BT_3382, DUF5722 domain-containing protein in Bacteroides thetaiotaomicron

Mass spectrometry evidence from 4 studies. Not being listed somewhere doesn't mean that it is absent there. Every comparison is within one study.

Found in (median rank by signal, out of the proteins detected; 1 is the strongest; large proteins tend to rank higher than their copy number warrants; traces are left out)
cultured cells: #960 of 2000 (1 study)
cultured cells (Bacteroides thetaiotaomicron with Agathobacter rectalis): #1000 of 2000 (1 study)

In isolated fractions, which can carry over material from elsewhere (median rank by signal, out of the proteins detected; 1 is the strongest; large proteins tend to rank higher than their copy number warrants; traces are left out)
cultured cells, outer membrane vesicles: #57 of 760 (1 study)
cultured cells, membranes: #440 of 3200 (1 study)

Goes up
whole cells of Bacteroides thetaiotaomicron VPI-5482 | BT1221 (G6PDH) deletion vs wild type | 1.6× (n=6)

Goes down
outer membrane vesicles from cultures of Bacteroides thetaiotaomicron VPI-5482 | glucose-6-phosphate dehydrogenase (BT1221) deletion vs wild type | 2.2× (n=5)